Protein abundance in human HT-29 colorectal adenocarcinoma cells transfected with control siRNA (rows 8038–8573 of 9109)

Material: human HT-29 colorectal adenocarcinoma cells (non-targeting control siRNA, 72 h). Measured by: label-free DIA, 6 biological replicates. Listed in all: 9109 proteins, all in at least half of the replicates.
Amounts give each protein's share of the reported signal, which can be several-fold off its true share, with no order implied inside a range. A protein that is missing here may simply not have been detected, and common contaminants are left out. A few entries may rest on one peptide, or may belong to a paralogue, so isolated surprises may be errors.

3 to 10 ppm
symbol,protein
ABHD18,Protein ABHD18
ADARB1,Double-stranded RNA-specific editase 1
AGO4,Protein argonaute-4
AKAP7,A-kinase anchor protein 7 isoform gamma
ALKBH7,"Alpha-ketoglutarate-dependent dioxygenase alkB homolog 7, mitochondrial"
ALKBH8,tRNA (carboxymethyluridine(34)-5-O)-methyltransferase ALKBH8
ALMS1,Centrosome-associated protein ALMS1
ANKRD44,Serine/threonine-protein phosphatase 6 regulatory ankyrin repeat subunit B
ANKRD46,Ankyrin repeat domain-containing protein 46
APPBP2,Amyloid protein-binding protein 2
ARAP2,"Arf-GAP with Rho-GAP domain, ANK repeat and PH domain-containing protein 2"
ARHGEF19,Rho guanine nucleotide exchange factor 19
ARHGEF39,Rho guanine nucleotide exchange factor 39
ARSB,Arylsulfatase B
ASXL1,Polycomb group protein ASXL1
B3GALNT2,"UDP-GalNAc:beta-1,3-N-acetylgalactosaminyltransferase 2"
BARD1,BRCA1-associated RING domain protein 1
BICRA,BRD4-interacting chromatin-remodeling complex-associated protein
BMPR1A,Bone morphogenetic protein receptor type-1A
BTBD2,BTB/POZ domain-containing protein 2
BTG1,Protein BTG1
C3,Complement C3
C4A,Complement C4-A
CACNB3,Voltage-dependent L-type calcium channel subunit beta-3
CALHM2,Calcium homeostasis modulator protein 2
CAP2,Adenylyl cyclase-associated protein 2
CAPN8,Calpain-8
CAV1,Caveolin-1
CBFA2T3,Protein CBFA2T3
CCDC28B,Coiled-coil domain-containing protein 28B
CCDC82,Coiled-coil domain-containing protein 82
CCND3,G1/S-specific cyclin-D3
CCNQ,Cyclin-Q
CD200,OX-2 membrane glycoprotein
CDC7,Cell division cycle 7-related protein kinase
CDCA2,Cell division cycle-associated protein 2
CDCA7L,Cell division cycle-associated 7-like protein
CDK10,Cyclin-dependent kinase 10
CDKL5,Cyclin-dependent kinase-like 5
CDKN1C,Cyclin-dependent kinase inhibitor 1C
CENPK,Centromere protein K
CEP95,Centrosomal protein of 95 kDa
CES2,Cocaine esterase
CFAP97,Cilia- and flagella-associated protein 97
CHD9,Chromodomain-helicase-DNA-binding protein 9
CHPF,Chondroitin sulfate synthase 2
CHST12,Carbohydrate sulfotransferase 12
CLCN6,H(+)/Cl(-) exchange transporter 6
CLK4,Dual specificity protein kinase CLK4
CLSTN3,Calsyntenin-3
COX18,"Cytochrome c oxidase assembly protein COX18, mitochondrial"
CPEB4,Cytoplasmic polyadenylation element-binding protein 4
CRACDL,CRACD-like protein
CRACR2B,EF-hand calcium-binding domain-containing protein 4A
CYP27A1,"Sterol 26-hydroxylase, mitochondrial"
CYP27B1,"25-hydroxyvitamin D-1 alpha hydroxylase, mitochondrial"
CYREN,Cell cycle regulator of non-homologous end joining
DCBLD1,"Discoidin, CUB and LCCL domain-containing protein 1"
DCHS2,Protocadherin-23
DEPDC5,GATOR1 complex protein DEPDC5
DET1,DET1 homolog
DNA2,DNA replication ATP-dependent helicase/nuclease DNA2
DNAJC25,DnaJ homolog subfamily C member 25
DSTYK,Dual serine/threonine and tyrosine protein kinase
DTX4,E3 ubiquitin-protein ligase DTX4
E2F3,Transcription factor E2F3
EEIG1,Early estrogen-induced gene 1 protein
EIF2AK1,Eukaryotic translation initiation factor 2-alpha kinase 1
ELOVL6,Very long chain fatty acid elongase 6
EPHB6,Ephrin type-B receptor 6
ERICH1,Glutamate-rich protein 1
EXOG,"Nuclease EXOG, mitochondrial"
EXTL3,Exostosin-like 3
F2R,Proteinase-activated receptor 1
FAIM,Fas apoptotic inhibitory molecule 1
FAM135A,Protein FAM135A
FAM168A,Protein FAM168A
FAM185A,Protein FAM185A
FAM199X,Protein FAM199X
FAM219B,Protein FAM219B
FAM83E,Protein FAM83E
FAM89B,Leucine repeat adapter protein 25
FANCL,E3 ubiquitin-protein ligase FANCL
FBXL3,F-box/LRR-repeat protein 3
FBXO33,F-box only protein 33
FBXW2,F-box/WD repeat-containing protein 2
FKBP14,Peptidyl-prolyl cis-trans isomerase FKBP14
FOXJ2,Forkhead box protein J2
FOXM1,Forkhead box protein M1
FUT8,"Alpha-(1,6)-fucosyltransferase"
FZD7,Frizzled-7
GABPB2,GA-binding protein subunit beta-2
GBP4,Guanylate-binding protein 4
GK5,Glycerol kinase 5
GLS2,"Glutaminase liver isoform, mitochondrial"
GLYCTK,Glycerate kinase
GMCL1,Germ cell-less protein-like 1
GNA14,Guanine nucleotide-binding protein subunit alpha-14
GNB5,Guanine nucleotide-binding protein subunit beta-5
GPA33,Cell surface A33 antigen
GPRIN3,G protein-regulated inducer of neurite outgrowth 3
GPSM2,G-protein-signaling modulator 2
GTF2H2C,General transcription factor IIH subunit 2-like protein
GUCD1,Protein GUCD1
HAGHL,Hydroxyacylglutathione hydrolase-like protein
HES1,Transcription factor HES-1
HEXD,Hexosaminidase D
HEXIM2,Protein HEXIM2
HIVEP2,Transcription factor HIVEP2
HLA-B,"HLA class I histocompatibility antigen, B alpha chain"
HMGXB4,HMG domain-containing protein 4
HOMEZ,Homeobox and leucine zipper protein Homez
HOOK3,Protein Hook homolog 3
HOXA11,Homeobox protein Hox-A11
HOXB8,Homeobox protein Hox-B8
HSD11B2,11-beta-hydroxysteroid dehydrogenase type 2
HYKK,Hydroxylysine kinase
ICOSLG,ICOS ligand
IKZF5,Zinc finger protein Pegasus
JOSD1,Josephin-1
KCNK6,Potassium channel subfamily K member 6
KLF10,Krueppel-like factor 10
KLF12,Krueppel-like factor 12
KLHL18,Kelch-like protein 18
KLHL3,Kelch-like protein 3
KXD1,KxDL motif-containing protein 1
LACC1,Purine nucleoside phosphorylase LACC1
LAMB2,Laminin subunit beta-2
LAMC2,Laminin subunit gamma-2
LRFN4,Leucine-rich repeat and fibronectin type-III domain-containing protein 4
LRRC28,Leucine-rich repeat-containing protein 28
LSM10,U7 snRNA-associated Sm-like protein LSm10
LSM11,U7 snRNA-associated Sm-like protein LSm11
MACIR,Macrophage immunometabolism regulator
MAFK,Transcription factor MafK
MAML3,Mastermind-like protein 3
MAP3K1,Mitogen-activated protein kinase kinase kinase 1
MAP3K8,Mitogen-activated protein kinase kinase kinase 8
MAST2,Microtubule-associated serine/threonine-protein kinase 2
MAST3,Microtubule-associated serine/threonine-protein kinase 3
MCOLN1,Mucolipin-1
MCTS2,Malignant T-cell-amplified sequence 2
METAP1D,"Methionine aminopeptidase 1D, mitochondrial"
METTL25,Probable methyltransferase-like protein 25
MFSD12,Major facilitator superfamily domain-containing protein 12
MIEF1,Mitochondrial dynamics protein MIEF1
MIER2,Mesoderm induction early response protein 2
MIS18A,Protein Mis18-alpha
MNT,Max-binding protein MNT
MORC4,MORC family CW-type zinc finger protein 4
MPND,MPN domain-containing protein
MPV17,Mitochondrial inner membrane protein Mpv17
MSLN,Mesothelin
MSX2,Homeobox protein MSX-2
MTURN,Maturin
MUS81,Structure-specific endonuclease subunit MUS81
N4BP2,NEDD4-binding protein 2
NABP1,SOSS complex subunit B2
NDST1,Bifunctional heparan sulfate N-deacetylase/N-sulfotransferase 1
NEIL2,Endonuclease 8-like 2
NEK2,Serine/threonine-protein kinase Nek2
NET1,Neuroepithelial cell-transforming gene 1 protein
NR1D2,Nuclear receptor subfamily 1 group D member 2
NUDT6,Nucleoside diphosphate-linked moiety X motif 6
ODF2,Outer dense fiber protein 2
P3H3,Prolyl 3-hydroxylase 3
PABIR1,PPP2R1A-PPP2R2A-interacting phosphatase regulator 1
PCGF6,Polycomb group RING finger protein 6
PDK3,"[Pyruvate dehydrogenase (acetyl-transferring)] kinase isozyme 3, mitochondrial"
PDP2,"[Pyruvate dehydrogenase [acetyl-transferring]]-phosphatase 2, mitochondrial"
PGAP1,GPI inositol-deacylase
PGBD3,PiggyBac transposable element-derived protein 3
PHETA1,Sesquipedalian-1
PIGM,"GPI alpha-1,4-mannosyltransferase I, catalytic subunit"
PIGV,"GPI alpha-1,6-mannosyltransferase 2"
PIGX,"GPI alpha-1,4-mannosyltransferase I, stabilizing subunit"
PLBD1,Phospholipase B-like 1
PLCG2,"1-phosphatidylinositol 4,5-bisphosphate phosphodiesterase gamma-2"
PLCL2,Inactive phospholipase C-like protein 2
POLR3H,DNA-directed RNA polymerase III subunit RPC8
PPP3CC,Serine/threonine-protein phosphatase 2B catalytic subunit gamma isoform
PRMT2,Protein arginine N-methyltransferase 2
PRR14L,Protein PRR14L
PTPN13,Tyrosine-protein phosphatase non-receptor type 13
R3HDM2,R3H domain-containing protein 2
RAB26,Ras-related protein Rab-26
RAB2B,Ras-related protein Rab-2B
RAB3B,Ras-related protein Rab-3B
RAB40AL,Ras-related protein Rab-40A-like
RAB8B,Ras-related protein Rab-8B
RAD54L2,Helicase ARIP4
RAPGEF5,Rap guanine nucleotide exchange factor 5
RAPGEFL1,Rap guanine nucleotide exchange factor-like 1
RASSF6,Ras association domain-containing protein 6
RBM48,RNA-binding protein 48
REST,RE1-silencing transcription factor
RHOD,Rho-related GTP-binding protein RhoD
RHOU,Rho-related GTP-binding protein RhoU
RLIM,E3 ubiquitin-protein ligase RLIM
RND3,Rho-related GTP-binding protein RhoE
RNF141,RING finger protein 141
RNF146,E3 ubiquitin-protein ligase RNF146
RNF170,E3 ubiquitin-protein ligase RNF170
RNF34,E3 ubiquitin-protein ligase RNF34
RNF6,E3 ubiquitin-protein ligase RNF6
RNFT2,E3 ubiquitin-protein ligase RNFT2
RPP21,Ribonuclease P protein subunit p21
RSAD1,"Radical S-adenosyl methionine domain-containing protein 1, mitochondrial"
RTKN2,Rhotekin-2
RTL10,Protein Bop
SDR16C5,Epidermal retinol dehydrogenase 2
SEMA3B,Semaphorin-3B
SENP6,Sentrin-specific protease 6
SENP8,Sentrin-specific protease 8
SEPTIN3,Neuronal-specific septin-3
SESN2,Sestrin-2
SETD9,SET domain-containing protein 9
SETMAR,Histone-lysine N-methyltransferase SETMAR
SFMBT1,Scm-like with four MBT domains protein 1
SH3RF2,E3 ubiquitin-protein ligase SH3RF2
SHFL,Shiftless antiviral inhibitor of ribosomal frameshifting protein
SHH,Sonic hedgehog protein
SIKE1,Suppressor of IKBKE 1
SIMC1,SUMO-interacting motif-containing protein 1
SLC12A8,Solute carrier family 12 member 8
SLC16A7,Monocarboxylate transporter 2
SLC25A14,Brain mitochondrial carrier protein 1
SLC25A28,Mitoferrin-2
SLC25A44,Solute carrier family 25 member 44
SLC4A8,Electroneutral sodium bicarbonate exchanger 1
SMIM8,Small integral membrane protein 8
SNRNP35,U11/U12 small nuclear ribonucleoprotein 35 kDa protein
SNRNP48,U11/U12 small nuclear ribonucleoprotein 48 kDa protein
SNX19,Sorting nexin-19
SNX24,Sorting nexin-24
SOWAHB,Ankyrin repeat domain-containing protein SOWAHB
SPA17,Sperm surface protein Sp17
SPRTN,DNA-dependent metalloprotease SPRTN
SREBF2,Sterol regulatory element-binding protein 2
SREK1IP1,Protein SREK1IP1
SRR,Serine racemase
SS18L2,SS18-like protein 2
SSH1,Protein phosphatase Slingshot homolog 1
SSH2,Protein phosphatase Slingshot homolog 2
SSR2,Translocon-associated protein subunit beta
STK16,Serine/threonine-protein kinase 16
STN1,CST complex subunit STN1
SUCO,SUN domain-containing ossification factor
SUFU,Suppressor of fused homolog
SUV39H1,Histone-lysine N-methyltransferase SUV39H1
SYBU,Syntabulin
TAF1A,TATA box-binding protein-associated factor RNA polymerase I subunit A
TAGLN,Transgelin
TANGO6,Transport and Golgi organization protein 6 homolog
TATDN2,3'-5' RNA nuclease TATDN2
TBC1D14,TBC1 domain family member 14
TBC1D16,TBC1 domain family member 16
TBX3,T-box transcription factor TBX3
TCHP,Trichoplein keratin filament-binding protein
TEAD4,Transcriptional enhancer factor TEF-3
THSD4,Thrombospondin type-1 domain-containing protein 4
TINF2,TERF1-interacting nuclear factor 2
TIPIN,TIMELESS-interacting protein
TK2,"Thymidine kinase 2, mitochondrial"
TMCC1,Transmembrane and coiled-coil domains protein 1
TMEM125,Transmembrane protein 125
TMEM143,Transmembrane protein 143
TMEM14B,Transmembrane protein 14B
TMEM161B,Transmembrane protein 161B
TMEM219,Insulin-like growth factor-binding protein 3 receptor
TMEM39B,Transmembrane protein 39B
TMEM67,Meckelin
TMTC4,Protein O-mannosyl-transferase TMTC4
TNKS,Poly [ADP-ribose] polymerase tankyrase-1
TOP1MT,"DNA topoisomerase I, mitochondrial"
TPST2,Protein-tyrosine sulfotransferase 2
TRAPPC2/TRAPPC2B,Trafficking protein particle complex subunit 2
TRDMT1,tRNA (cytosine(38)-C(5))-methyltransferase
TRERF1,Transcriptional-regulating factor 1
TRIM13,E3 ubiquitin-protein ligase TRIM13
TTC7A,Tetratricopeptide repeat protein 7A
TTLL4,Tubulin monoglutamylase TTLL4
TUBE1,Tubulin epsilon chain
TYK2,Non-receptor tyrosine-protein kinase TYK2
TYW3,tRNA wybutosine-synthesizing protein 3 homolog
UBXN2B,UBX domain-containing protein 2B
UNKL,Putative E3 ubiquitin-protein ligase UNKL
UPRT,Uracil phosphoribosyltransferase homolog
USP38,Ubiquitin carboxyl-terminal hydrolase 38
VANGL2,Vang-like protein 2
VCPKMT,Protein N-lysine methyltransferase METTL21D
VDR,Vitamin D3 receptor
VPS26C,Vacuolar protein sorting-associated protein 26C
VSIG10,V-set and immunoglobulin domain-containing protein 10
WDR24,GATOR2 complex protein WDR24
WDR25,WD repeat-containing protein 25
WIPI1,WD repeat domain phosphoinositide-interacting protein 1
XPR1,Solute carrier family 53 member 1
YDJC,Carbohydrate deacetylase
ZBED1,E3 SUMO-protein ligase ZBED1
ZBED6,Zinc finger BED domain-containing protein 6
ZBTB24,Zinc finger and BTB domain-containing protein 24
ZCCHC2,Zinc finger CCHC domain-containing protein 2
ZDHHC12,Palmitoyltransferase ZDHHC12
ZDHHC7,Palmitoyltransferase ZDHHC7
ZFP62,Zinc finger protein 62 homolog
ZFYVE26,Zinc finger FYVE domain-containing protein 26
ZMYM5,Zinc finger MYM-type protein 5
ZNF224,Zinc finger protein 224
ZNF331,Zinc finger protein 331
ZNF446,Zinc finger protein 446
ZNF460,Zinc finger protein 460
ZNF518A,Zinc finger protein 518A
ZNF532,Zinc finger protein 532
ZNF564,Zinc finger protein 564
ZNF611,Zinc finger protein 611
ZNF628,Zinc finger protein 628
ZNF780A,Zinc finger protein 780A
ZNF791,Zinc finger protein 791
ZNF827,Zinc finger protein 827
ZNF888,Zinc finger protein 888
ZNG1C/ZNG1E,Zinc-regulated GTPase metalloprotein activator 1C
ZSCAN21,Zinc finger and SCAN domain-containing protein 21
ZSCAN29,Zinc finger and SCAN domain-containing protein 29
ZSWIM9,Uncharacterized protein ZSWIM9
ZXDC,Zinc finger protein ZXDC
ZZZ3,ZZ-type zinc finger-containing protein 3

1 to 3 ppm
gene,protein
AADAC,Arylacetamide deacetylase
AATK,Serine/threonine-protein kinase LMTK1
ABCC10,ATP-binding cassette sub-family C member 10
ABHD3,Phospholipase ABHD3
ACVR2A,Activin receptor type-2A
ACY3,N-acyl-aromatic-L-amino acid amidohydrolase (carboxylate-forming)
ADCK1,AarF domain-containing protein kinase 1
ADH6,Alcohol dehydrogenase 6
ADRA2A,Alpha-2A adrenergic receptor
AKR1C4,Aldo-keto reductase family 1 member C4
ANTKMT,Adenine nucleotide translocase lysine N-methyltransferase
ARHGAP19,Rho GTPase-activating protein 19
ARHGEF26,Rho guanine nucleotide exchange factor 26
ARHGEF3,Rho guanine nucleotide exchange factor 3
ASTE1,Single-strand DNA endonuclease ASTE1
ATAD2B,ATPase family AAA domain-containing protein 2B
ATG4C,Cysteine protease ATG4C
ATP7B,Copper-transporting ATPase 2
ATPSCKMT,ATP synthase subunit C lysine N-methyltransferase
BBS1,BBSome complex member BBS1
BCL3,B-cell lymphoma 3 protein
C18orf32,UPF0729 protein C18orf32
C2CD3,C2 domain-containing protein 3
C3orf38,Uncharacterized protein C3orf38
C9orf152,Uncharacterized protein C9orf152
CASP8AP2,CASP8-associated protein 2
CBX2,Chromobox protein homolog 2
CCDC77,Coiled-coil domain-containing protein 77
CCN1,CCN family member 1
CCNI,Cyclin-I
CCRL2,C-C chemokine receptor-like 2
CDC6,Cell division control protein 6 homolog
CENATAC,Centrosomal AT-AC splicing factor
CENPT,Centromere protein T
CEP120,Centrosomal protein of 120 kDa
CEP89,Centrosomal protein of 89 kDa
CKAP2L,Cytoskeleton-associated protein 2-like
COQ10B,"Coenzyme Q-binding protein COQ10 homolog B, mitochondrial"
CRACD,Capping protein-inhibiting regulator of actin dynamics
CTC1,CST complex subunit CTC1
CXCR4,C-X-C chemokine receptor type 4
CYP1B1,Cytochrome P450 1B1
CYP4V2,Cytochrome P450 4V2
DCAF4,DDB1- and CUL4-associated factor 4
DERPC,Decreased expression in renal and prostate cancer protein
DESI2,Deubiquitinase DESI2
DGKQ,Diacylglycerol kinase theta
DOCK4,Dedicator of cytokinesis protein 4
EEF2KMT,Protein-lysine N-methyltransferase EEF2KMT
EIF5A2,Eukaryotic translation initiation factor 5A-2
EPOP,Elongin BC and Polycomb repressive complex 2-associated protein
EPSTI1,Epithelial-stromal interaction protein 1
ERN1,Serine/threonine-protein kinase/endoribonuclease IRE1
F2RL1,Proteinase-activated receptor 2
FAAP20,Fanconi anemia core complex-associated protein 20
FAM120B,Constitutive coactivator of peroxisome proliferator-activated receptor gamma
FAM120C,Constitutive coactivator of PPAR-gamma-like protein 2
FAM83F,Protein FAM83F
FANCB,Fanconi anemia group B protein
FANCC,Fanconi anemia group C protein
FERRY3,Ferry endosomal RAB5 effector complex subunit 3
FHIP1A,FHF complex subunit HOOK-interacting protein 1A
FOSL1,Fos-related antigen 1
FOXRED2,FAD-dependent oxidoreductase domain-containing protein 2
FRS2,Fibroblast growth factor receptor substrate 2
FSD1L,FSD1-like protein
FYN,Tyrosine-protein kinase Fyn
GALNT5,Polypeptide N-acetylgalactosaminyltransferase 5
GALNT6,Polypeptide N-acetylgalactosaminyltransferase 6
GAS2L1,GAS2-like protein 1
GATAD1,GATA zinc finger domain-containing protein 1
GPATCH3,G patch domain-containing protein 3
GZF1,GDNF-inducible zinc finger protein 1
HROB,Homologous recombination OB-fold protein
HSH2D,Hematopoietic SH2 domain-containing protein
HYLS1,Centriolar and ciliogenesis-associated protein HYLS1
IFRD1,Interferon-related developmental regulator 1
INPP5A,Inositol polyphosphate-5-phosphatase A
IPP,Actin-binding protein IPP
ITGB8,Integrin beta-8
ITPRIPL2,"Inositol 1,4,5-trisphosphate receptor-interacting protein-like 2"
IYD,Iodotyrosine deiodinase 1
KANSL2,KAT8 regulatory NSL complex subunit 2
KATNIP,Katanin-interacting protein
KCTD2,BTB/POZ domain-containing protein KCTD2
KICS2,KICSTOR subunit 2
KIF12,Kinesin-like protein KIF12
KLHL20,Kelch-like protein 20
KLHL24,Kelch-like protein 24
KLHL26,Kelch-like protein 26
LIPT2,"Octanoyl-[acyl-carrier-protein]:protein N-octanoyltransferase LIPT2, mitochondrial"
LYSMD1,LysM and putative peptidoglycan-binding domain-containing protein 1
LYSMD3,LysM and putative peptidoglycan-binding domain-containing protein 3
MAPKBP1,Mitogen-activated protein kinase-binding protein 1
MARK4,MAP/microtubule affinity-regulating kinase 4
MBD6,Methyl-CpG-binding domain protein 6
MBTPS2,Membrane-bound transcription factor site-2 protease
MCM9,DNA helicase MCM9
MFSD11,UNC93-like protein MFSD11
MFSD14A,Hippocampus abundant transcript 1 protein
MFSD14B,Hippocampus abundant transcript-like protein 1
MIB2,E3 ubiquitin-protein ligase MIB2
MIS18BP1,Mis18-binding protein 1
MKNK2,MAP kinase-interacting serine/threonine-protein kinase 2
MOGAT2,2-acylglycerol O-acyltransferase 2
MRFAP1L2,MORF4 family associated protein 1 like 2
MTMR11,Myotubularin-related protein 11
NAA80,N-alpha-acetyltransferase 80
NAPEPLD,N-acyl-phosphatidylethanolamine-hydrolyzing phospholipase D
NAT9,Alpha/beta-tubulin-N-acetyltransferase 9
NAV1,Neuron navigator 1
NEURL4,Neuralized-like protein 4
NKIRAS1,NF-kappa-B inhibitor-interacting Ras-like protein 1
NME4,"Nucleoside diphosphate kinase, mitochondrial"
NPHP4,Nephrocystin-4
NSUN3,"tRNA (cytosine(34)-C(5))-methyltransferase, mitochondrial"
OPHN1,Oligophrenin-1
OTX1,Homeobox protein OTX1
PACC1,Proton-activated chloride channel
PAGR1,PAXIP1-associated glutamate-rich protein 1
PCSK5,Proprotein convertase subtilisin/kexin type 5
PEMT,Phosphatidylethanolamine N-methyltransferase
PET117,"Protein PET117 homolog, mitochondrial"
PGM5,Phosphoglucomutase-like protein 5
PHETA2,Sesquipedalian-2
PHF21A,PHD finger protein 21A
PHLDA3,Pleckstrin homology-like domain family A member 3
PIGQ,Phosphatidylinositol N-acetylglucosaminyltransferase subunit Q
PIP5K1C,Phosphatidylinositol 4-phosphate 5-kinase type-1 gamma
PLEKHA8,Pleckstrin homology domain-containing family A member 8
POC1A,POC1 centriolar protein homolog A
POLM,DNA-directed DNA/RNA polymerase mu
PPFIA3,Liprin-alpha-3
PPP2R3A,Serine/threonine-protein phosphatase 2A regulatory subunit B'' subunit alpha
PPP2R5B,Serine/threonine-protein phosphatase 2A 56 kDa regulatory subunit beta isoform
PRRG4,Transmembrane gamma-carboxyglutamic acid protein 4
PWP2,Periodic tryptophan protein 2 homolog
PYROXD2,Pyridine nucleotide-disulfide oxidoreductase domain-containing protein 2
RAD51B,DNA repair protein RAD51 homolog 2
RANGRF,Ran guanine nucleotide release factor
RASEF,Ras and EF-hand domain-containing protein
RASSF5,Ras association domain-containing protein 5
RCHY1,RING finger and CHY zinc finger domain-containing protein 1
REX1BD,Required for excision 1-B domain-containing protein
RGPD5,RANBP2-like and GRIP domain-containing protein 5/6
RIC8B,Chaperone Ric-8B
RMI1,RecQ-mediated genome instability protein 1
RPAP2,Putative RNA polymerase II subunit B1 CTD phosphatase RPAP2
RPGRIP1L,Protein fantom
RWDD2B,RWD domain-containing protein 2B
SEMA4C,Semaphorin-4C
SETD1B,Histone-lysine N-methyltransferase SETD1B
SIX4,Homeobox protein SIX4
SLC25A31,ADP/ATP translocase 4
SLC27A1,Long-chain fatty acid transport protein 1
SLC35E2B,Solute carrier family 35 member E2B
SLC45A3,Solute carrier family 45 member 3
SLC46A1,Proton-coupled folate transporter
SLC4A4,Electrogenic sodium bicarbonate cotransporter 1
SLC7A2,Cationic amino acid transporter 2
SLX4,Structure-specific endonuclease subunit SLX4
SMPD1,Sphingomyelin phosphodiesterase
SMURF2,E3 ubiquitin-protein ligase SMURF2
SNAPC1,snRNA-activating protein complex subunit 1
SORBS1,Sorbin and SH3 domain-containing protein 1
SP4,Transcription factor Sp4
SPATA13,Spermatogenesis-associated protein 13
SRD5A3,Polyprenal reductase
STYK1,Tyrosine-protein kinase STYK1
SYNE4,Nesprin-4
TAF11,Transcription initiation factor TFIID subunit 11
TAPBPL,Tapasin-related protein
TBRG1,Transforming growth factor beta regulator 1
TEF,Thyrotroph embryonic factor
TENM3,Teneurin-3
TFDP2,Transcription factor Dp-2
TGDS,"dTDP-D-glucose 4,6-dehydratase"
TLNRD1,Talin rod domain-containing protein 1
TMEM115,Transmembrane protein 115
TMEM127,Transmembrane protein 127
TMEM131L,Transmembrane protein 131-like
TMEM14A,Transmembrane protein 14A
TMEM267,Transmembrane protein 267
TNFSF13,Tumor necrosis factor ligand superfamily member 13
TRIM15,E3 ubiquitin-protein ligase TRIM15
TSPYL2,Testis-specific Y-encoded-like protein 2
TTC14,Tetratricopeptide repeat protein 14
UBE3D,E3 ubiquitin-protein ligase E3D
UBXN8,UBX domain-containing protein 8
USP45,Ubiquitin carboxyl-terminal hydrolase 45
VSIR,V-type immunoglobulin domain-containing suppressor of T-cell activation
WASF3,Actin-binding protein WASF3
WDFY2,WD repeat and FYVE domain-containing protein 2
XRCC3,DNA repair protein XRCC3
YY1AP1,YY1-associated protein 1
ZFHX3,Zinc finger homeobox protein 3
ZFYVE9,Zinc finger FYVE domain-containing protein 9
ZNF121,Zinc finger protein 121
ZNF184,Zinc finger protein 184
ZNF189,Zinc finger protein 189
ZNF267,Zinc finger protein 267
ZNF277,Zinc finger protein 277
ZNF28,Zinc finger protein 28
ZNF580,Zinc finger protein 580
ZNF623,Zinc finger protein 623
ZNF691,Zinc finger protein 691
ZNHIT1,Zinc finger HIT domain-containing protein 1
ZNRF3,E3 ubiquitin-protein ligase ZNRF3
ZSWIM1,Zinc finger SWIM domain-containing protein 1